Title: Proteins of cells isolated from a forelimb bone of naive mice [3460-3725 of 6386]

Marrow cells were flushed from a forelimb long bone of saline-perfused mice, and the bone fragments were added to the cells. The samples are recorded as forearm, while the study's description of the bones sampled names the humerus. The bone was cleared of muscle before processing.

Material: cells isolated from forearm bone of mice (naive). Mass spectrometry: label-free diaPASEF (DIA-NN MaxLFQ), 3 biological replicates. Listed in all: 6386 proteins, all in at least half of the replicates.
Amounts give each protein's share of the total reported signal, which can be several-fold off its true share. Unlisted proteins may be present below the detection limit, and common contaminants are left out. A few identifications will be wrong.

Serine-protein kinase ATM (Atm): 32 ppm; Single-stranded DNA-binding protein 3 (Ssbp3): 32 ppm; Heat shock protein beta-1 (Hspb1): 32 ppm; Cytotoxic granule associated RNA binding protein TIA1 (Tia1): 32 ppm; m-AAA protease-interacting protein 1, mitochondrial (Maip1): 32 ppm; G2/mitotic-specific cyclin-B1 (Ccnb1): 32 ppm; RNA polymerase-associated protein CTR9 homolog (Ctr9): 32 ppm; Mitochondrial import receptor subunit TOM22 homolog (Tomm22): 32 ppm; Exosome complex component MTR3 (Exosc6): 32 ppm; ADP-ribose pyrophosphatase, mitochondrial (Nudt9): 32 ppm; Mitochondrial pyruvate carrier 2 (Mpc2): 32 ppm; NTF2-related export protein 1 (Nxt1): 32 ppm; Condensin-2 complex subunit D3 (Ncapd3): 32 ppm; Acireductone dioxygenase (Adi1): 32 ppm; Mast cell protease 4 (Mcpt4): 32 ppm; Disheveled-associated activator of morphogenesis 1 (Daam1): 32 ppm; Hexokinase HKDC1 (Hkdc1): 32 ppm; Enolase-phosphatase E1 (Enoph1): 32 ppm; Protein DPCD (Dpcd): 32 ppm; Phosphatidylinositol 4-phosphate 3-kinase C2 domain-containing subunit alpha (Pik3c2a): 32 ppm; Testis-expressed protein 10 (Tex10): 32 ppm; Disintegrin and metalloproteinase domain-containing protein 8 (Adam8): 32 ppm; CCR4-NOT transcription complex subunit 9 (Cnot9): 32 ppm; Exocyst complex component 7 (Exoc7): 32 ppm; 182 kDa tankyrase-1-binding protein (Tnks1bp1): 32 ppm; Serine/threonine-protein kinase Nek6 (Nek6/Nek7): 32 ppm.
Syntaxin-5 (Stx5): 32 ppm; Small ubiquitin-related modifier 2 (Sumo2): 32 ppm; E3 ubiquitin-protein ligase PPP1R11 (Ppp1r11): 31 ppm; Protein transport protein Sec23A (Sec23a): 31 ppm; FHF complex subunit HOOK interacting protein 2A (Fhip2a): 31 ppm; V-type proton ATPase 116 kDa subunit a 1 (Atp6v0a1): 31 ppm; Dual E2 ubiquitin-conjugating enzyme/E3 ubiquitin-protein ligase BIRC6 (Birc6): 31 ppm; Sorting nexin-15 (Snx15): 31 ppm; Mannose-P-dolichol utilization defect 1 protein (Mpdu1): 31 ppm; Immunity-related GTPase family M protein 1 (Irgm1): 31 ppm; B-TFIID TATA-box-binding protein-associated factor 1 (Btaf1): 31 ppm; Peroxisomal acyl-coenzyme A oxidase 3 (Acox3): 31 ppm; Nucleoside diphosphate kinase 3 (Nme3): 31 ppm; Mannose-1-phosphate guanylyltransferase regulatory subunit alpha (Gmppa): 31 ppm; Thrombospondin type-1 domain-containing protein 1 (Thsd1): 31 ppm; UDP-glucuronosyltransferase 1A7 (Ugt1a7): 31 ppm; Splicing factor 3B subunit 6 (Sf3b6): 31 ppm; YLP motif-containing protein 1 (Ylpm1): 31 ppm; NHL repeat-containing protein 3 (Nhlrc3): 31 ppm; Interferon-induced transmembrane protein 3 (Ifitm3): 31 ppm; GPI-anchor transamidase component PIGS (Pigs): 31 ppm; Ran-binding protein 9 (Ranbp9): 31 ppm; Alpha-L-iduronidase (Idua): 31 ppm; Nucleoporin NUP188 (Nup188): 31 ppm; Methylcrotonoyl-CoA carboxylase subunit alpha, mitochondrial (Mccc1): 31 ppm; Splicing factor C9orf78 homolog (Q3TQI7): 31 ppm.
Growth arrest-specific protein 7 (Gas7): 31 ppm; Large ribosomal subunit protein uL13m (Mrpl13): 31 ppm; Cytochrome b-c1 complex subunit 10 (Uqcr11): 31 ppm; Serine/threonine-protein kinase Nek7 (Nek7): 31 ppm; Transmembrane protein 126A (Tmem126a): 31 ppm; Nuclear receptor coactivator 5 (Ncoa5): 31 ppm; Replication termination factor 2 (Rtf2): 31 ppm; Small ribosomal subunit protein mS34 (Mrps34): 31 ppm; Phosphatidylinositol-glycan-specific phospholipase D (Gpld1): 31 ppm; Thrombospondin-4 (Thbs4): 31 ppm; TIMELESS-interacting protein (Tipin): 31 ppm; Protein numb homolog (Numb): 31 ppm; Aldehyde dehydrogenase family 3 member B2 (Aldh3b2/Aldh3b1): 31 ppm; Protein capicua homolog (Cic): 31 ppm; RNA polymerase II-associated factor 1 homolog (Paf1): 31 ppm; EMILIN-2 (Emilin2): 31 ppm; tRNA pseudouridine synthase Pus10 (Pus10): 31 ppm; Aflatoxin B1 aldehyde reductase member 2 (Akr7a2): 31 ppm; HCLS1-binding protein 3 (Hs1bp3): 31 ppm; Phosphatidylinositol 3,4,5-trisphosphate-dependent Rac exchanger 1 protein (Prex1): 31 ppm; RNA polymerase II subunit A C-terminal domain phosphatase (Ctdp1): 31 ppm; Caspase-8 (Casp8): 31 ppm; Protein NLRC3 (Nlrc3): 31 ppm; Leukocyte elastase inhibitor (Serpinb9): 31 ppm; Splicing factor, suppressor of white-apricot homolog (Sfswap): 31 ppm; A-kinase anchor protein 8 (Akap8): 31 ppm.
Pre-mRNA-splicing factor RBM22 (Rbm22): 31 ppm; Mitochondrial Rho GTPase 2 (Rhot2): 31 ppm; Mitogen-activated protein kinase kinase kinase 2 (Map3k2): 31 ppm; Sine oculis-binding protein homolog (Sobp): 31 ppm; Histone deacetylase 2 (Hdac2): 31 ppm; Leukocyte cell-derived chemotaxin 1 (Cnmd): 31 ppm; C-terminal-binding protein 2 (Ctbp2): 31 ppm; Acyl-coenzyme A thioesterase 8 (Acot8): 31 ppm; Glycogen synthase kinase-3 beta (Gsk3b): 31 ppm; Endoplasmic reticulum membrane protein complex subunit 7 (Emc7): 31 ppm; Ribosomal RNA processing protein 1 homolog A (Rrp1): 31 ppm; Ninein (Nin): 31 ppm; Aminopeptidase N (Anpep): 31 ppm; Secernin-3 (Scrn3): 30 ppm; Protein NipSnap homolog 3B (Nipsnap3b): 30 ppm; Retinoblastoma-binding protein 5 (Rbbp5): 30 ppm; Nuclear envelope pore membrane protein POM 121 (Pom121): 30 ppm; Ubiquitin carboxyl-terminal hydrolase 19 (Usp19): 30 ppm; TBC1 domain family member 5 (Tbc1d5): 30 ppm; Plasminogen receptor (KT) (Plgrkt): 30 ppm; DNA fragmentation factor subunit alpha (Dffa): 30 ppm; Ubiquitin conjugation factor E4 A (Ube4a): 30 ppm; Protein FAM136A (Fam136a): 30 ppm; Erythroid transcription factor (Gata1): 30 ppm; Reticulocalbin-1 (Rcn1): 30 ppm; 5'-AMP-activated protein kinase subunit gamma-1 (Prkag1): 30 ppm.
E3 ubiquitin-protein ligase RNF123 (Rnf123): 30 ppm; Transmembrane protein 65 (Tmem65): 30 ppm; Cleavage and polyadenylation specificity factor subunit 7 (Cpsf7): 30 ppm; Peptidase inhibitor 16 (Pi16): 30 ppm; 5'-deoxynucleotidase HDDC2 (Hddc2): 30 ppm; Zinc finger and BTB domain-containing protein 7A (Zbtb7a): 30 ppm; Diacylglycerol lipase-beta (Daglb): 30 ppm; Serine/threonine-protein kinase Nek9 (Nek9): 30 ppm; Tumor necrosis factor receptor type 1-associated DEATH domain protein (Tradd): 30 ppm; Matrix metalloproteinase-25 (Mmp25): 30 ppm; Histone-lysine N-methyltransferase NSD3 (Nsd3): 30 ppm; Lymphocyte antigen 75 (Ly75): 30 ppm; ER membrane protein complex subunit 2 (Emc2): 30 ppm; Cytoplasmic FMR1-interacting protein 1 (Cyfip1): 30 ppm; Syntaxin-binding protein 3 (Stxbp3): 30 ppm; Microtubule-associated protein 1S (Map1s): 30 ppm; Methylmalonic aciduria type A homolog, mitochondrial (Mmaa): 30 ppm; 1-acylglycerol-3-phosphate O-acyltransferase ABHD5 (Abhd5): 30 ppm; MICAL-like protein 2 (Micall2): 30 ppm; Importin subunit alpha-7 (Kpna6/Kpna1): 30 ppm; Schlafen family member 1 (Slfn1): 30 ppm; Golgin subfamily A member 5 (Golga5): 30 ppm; POC1 centriolar protein homolog B (Poc1b): 30 ppm; Translocation protein SEC62 (Sec62): 30 ppm; Putative protein-lysine deacylase ABHD14B (Abhd14b): 30 ppm; Antigen peptide transporter 1 (Tap1): 30 ppm.
Alpha-ketoglutarate dehydrogenase component 4 (Kgd4): 30 ppm; Pre-mRNA-splicing factor CWC22 homolog (Cwc22): 30 ppm; Protein diaphanous homolog 2 (Diaph2): 30 ppm; AT-rich interactive domain-containing protein 2 (Arid2): 30 ppm; Calcium uniporter protein, mitochondrial (Mcu): 30 ppm; Interleukin-1 receptor-associated kinase 4 (Irak4): 30 ppm; Anaphase-promoting complex subunit 2 (Anapc2): 30 ppm; 2-aminoethanethiol dioxygenase (Ado): 30 ppm; N-acylneuraminate-9-phosphatase (Nanp): 30 ppm; LEM domain-containing protein 2 (Lemd2): 30 ppm; Neuronal pentraxin-2 (Nptx2): 30 ppm; Lysosomal-trafficking regulator (Lyst): 30 ppm; Solute carrier organic anion transporter family member 1C1 (Slco1c1): 30 ppm; Probable ATP-dependent RNA helicase DDX41 (Ddx41): 30 ppm; Arf-GAP with coiled-coil, ANK repeat and PH domain-containing protein 1 (Acap1): 30 ppm; N(6)-adenosine-methyltransferase catalytic subunit METTL3 (Mettl3): 30 ppm; U3 small nucleolar ribonucleoprotein protein MPP10 (Mphosph10): 30 ppm; AP2-associated protein kinase 1 (Aak1): 30 ppm; Trafficking protein particle complex subunit 4 (Trappc4): 30 ppm; Regulation of nuclear pre-mRNA domain-containing protein 1A (Rprd1a/Rprd1b): 30 ppm; RNA polymerase-associated protein RTF1 homolog (Rtf1): 30 ppm; DNA-dependent protein kinase catalytic subunit (Prkdc): 30 ppm; Pescadillo homolog (Pes1): 30 ppm; WD repeat-containing protein 43 (Wdr43): 30 ppm; Ester hydrolase C11orf54 homolog (Q91V76): 30 ppm; Mis18-binding protein 1 (Mis18bp1): 30 ppm.
Sentrin-specific protease 7 (Senp7): 30 ppm; Biogenesis of lysosome-related organelles complex 1 subunit 5 (Bloc1s5): 30 ppm; ATP-binding cassette sub-family F member 3 (Abcf3): 30 ppm; ADP-ribose glycohydrolase MACROD1 (Macrod1): 30 ppm; Tuftelin-interacting protein 11 (Tfip11): 30 ppm; N-terminal kinase-like protein (Scyl1): 30 ppm; Ubiquinone biosynthesis monooxygenase COQ6, mitochondrial (Coq6): 30 ppm; THO complex subunit 2 (Thoc2): 30 ppm; Arf-GAP domain and FG repeat-containing protein 1 (Agfg1): 30 ppm; Calcium-binding and coiled-coil domain-containing protein 1 (Calcoco1): 30 ppm; RNA-binding protein 28 (Rbm28): 30 ppm; Complement C1q tumor necrosis factor-related protein 3 (C1qtnf3): 30 ppm; DnaJ homolog subfamily C member 10 (Dnajc10): 30 ppm; Intersectin-1 (Itsn1): 30 ppm; Coiled-coil domain-containing protein 90B, mitochondrial (Ccdc90b): 30 ppm; F-box-like/WD repeat-containing protein TBL1XR1 (Tbl1xr1): 30 ppm; P-selectin (Selp): 30 ppm; Ubiquitin-conjugating enzyme E2 R2 (Ube2r2): 30 ppm; Bone marrow stromal antigen 2 (Bst2): 30 ppm; Protein O-GlcNAcase (Oga): 30 ppm; Cold-inducible RNA-binding protein (Cirbp): 30 ppm; SLAM family member 5 (Cd84): 30 ppm; Scavenger receptor cysteine-rich type 1 protein M130 (Cd163): 30 ppm; Casein kinase II subunit alpha' (Csnk2a2): 30 ppm; Methylmalonyl-CoA mutase, mitochondrial (Mmut): 30 ppm; Rab3 GTPase-activating protein non-catalytic subunit (Rab3gap2): 30 ppm.
Nucleoporin SEH1 (Seh1l): 30 ppm; Thyroid hormone receptor interactor 11 (Trip11): 30 ppm; COMM domain-containing protein 8 (Commd8): 30 ppm; DNA-directed RNA polymerase II subunit RPB7 (Polr2g): 30 ppm; Cell division cycle protein 27 homolog (Cdc27): 30 ppm; Serine/threonine-protein kinase RIO3 (Riok3): 30 ppm; Vesicle transport protein USE1 (Use1): 30 ppm; Dual specificity mitogen-activated protein kinase kinase 4 (Map2k4): 30 ppm; Calcium/calmodulin-dependent protein kinase type II subunit delta (Camk2d): 30 ppm; Ataxin-2 (Atxn2): 29 ppm; BAG family molecular chaperone regulator 1 (Bag1): 29 ppm; Anaphase-promoting complex subunit 5 (Anapc5): 29 ppm; Thioredoxin reductase-like selenoprotein T (Selenot): 29 ppm; Regulation of nuclear pre-mRNA domain-containing protein 2 (Rprd2): 29 ppm; Nuclear cap-binding protein subunit 3 (Ncbp3): 29 ppm; Protein N-terminal asparagine amidohydrolase (Ntan1): 29 ppm; sn-1-specific diacylglycerol lipase ABHD11 (Abhd11): 29 ppm; Protein SSXT (Ss18): 29 ppm; Transcriptional regulator ATRX (Atrx): 29 ppm; Protein archease (Zbtb8os): 29 ppm; NFX1-type zinc finger-containing protein 1 (Znfx1): 29 ppm; Large ribosomal subunit protein mL37 (Mrpl37): 29 ppm; Ankyrin repeat and IBR domain-containing protein 1 (Ankib1): 29 ppm; Telomeric repeat-binding factor 2 (Terf2): 29 ppm; Translation initiation factor eIF2B subunit epsilon (Eif2b5): 29 ppm; Glutamine-dependent NAD(+) synthetase (Nadsyn1): 29 ppm.
Ribosomal oxygenase 1 (Riox1): 29 ppm; Polypeptide N-acetylgalactosaminyltransferase 1 (Galnt1): 29 ppm; Leucine-rich repeat-containing protein 40 (Lrrc40): 29 ppm; Calponin-3 (Cnn3): 29 ppm; WD repeat- and FYVE domain-containing protein 4 (Wdfy4): 29 ppm; Homeobox protein cut-like 1 (Cux1): 29 ppm; Bcl-2-like protein 1 (Bcl2l1): 29 ppm; Interferon-related developmental regulator 2 (Ifrd2): 29 ppm; 3'(2'),5'-bisphosphate nucleotidase 1 (Bpnt1): 29 ppm; Alpha-endosulfine (Ensa): 29 ppm; Exosome complex exonuclease RRP44 (Dis3): 29 ppm; Nuclear inhibitor of protein phosphatase 1 (Ppp1r8): 29 ppm; Integrin alpha-5 (Itga5): 29 ppm; Pleiotropic regulator 1 (Plrg1): 29 ppm; MAP7 domain-containing protein 1 (Map7d1): 29 ppm; Scavenger receptor class B member 1 (Scarb1): 29 ppm; Protein NDRG2 (Ndrg2): 29 ppm; 26S proteasome non-ATPase regulatory subunit 10 (Psmd10): 29 ppm; Inhibitor of nuclear factor kappa-B kinase subunit beta (Ikbkb): 29 ppm; Cleavage stimulation factor subunit 3 (Cstf3): 29 ppm; Transcription factor E2F4 (E2f4): 29 ppm; Tyrosine-protein phosphatase non-receptor type 18 (Ptpn18): 29 ppm; Pentatricopeptide repeat-containing protein 1, mitochondrial (Ptcd1): 29 ppm; Torsin-1B (Tor1b): 29 ppm; Polypeptide N-acetylgalactosaminyltransferase 2 (Galnt2): 29 ppm; Histone-lysine N-methyltransferase SETD1A (Setd1a): 29 ppm.
Protein NDRG3 (Ndrg3): 29 ppm; Lysophospholipase-like protein 1 (Lyplal1): 29 ppm; Forkhead box protein K1 (Foxk1): 29 ppm; YTH domain-containing family protein 1 (Ythdf1): 29 ppm; Transmembrane emp24 domain-containing protein 2 (Tmed2): 29 ppm; MKI67 FHA domain-interacting nucleolar phosphoprotein (Nifk): 29 ppm; Phosphoinositide 3-kinase regulatory subunit 4 (Pik3r4): 29 ppm; Replication factor C subunit 3 (Rfc3): 29 ppm; Sphingomyelin phosphodiesterase 4 (Smpd4): 29 ppm; Apolipoprotein C-I (Apoc1): 29 ppm; Neutral amino acid transporter B(0) (Slc1a5): 29 ppm; MRG/MORF4L-binding protein (Mrgbp): 29 ppm; Metaxin-1 (Mtx1): 29 ppm; Diacylglycerol kinase zeta (Dgkz): 29 ppm; Polyribonucleotide 5'-hydroxyl-kinase Clp1 (Clp1): 29 ppm; Quinone oxidoreductase-like protein 1 (Cryzl1): 29 ppm; Type II inositol 1,4,5-trisphosphate 5-phosphatase (Inpp5b): 29 ppm; Plasminogen activator inhibitor 2, macrophage (Serpinb2): 29 ppm; ATPase WRNIP1 (Wrnip1): 29 ppm; Succinate dehydrogenase [ubiquinone] cytochrome b small subunit, mitochondrial (Sdhd): 29 ppm; CYFIP-related Rac1 interactor A (Cyria): 29 ppm; Mitogen-activated protein kinase 13 (Mapk13): 29 ppm; Protein strawberry notch homolog 1 (Sbno1): 29 ppm; Monocarboxylate transporter 10 (Slc16a10): 29 ppm; Mitogen-activated protein kinase 9 (Mapk9): 29 ppm; Procollagen-lysine,2-oxoglutarate 5-dioxygenase 1 (Plod1): 29 ppm.
Peroxisomal targeting signal 1 receptor (Pex5): 29 ppm; Ankyrin repeat domain-containing protein 13A (Ankrd13a): 29 ppm; Cathepsin K (Ctsk): 29 ppm; Beta-centractin (Actr1b): 29 ppm; Lysosomal alpha-glucosidase (Gaa): 29 ppm; Protein kish-A (Tmem167a): 29 ppm.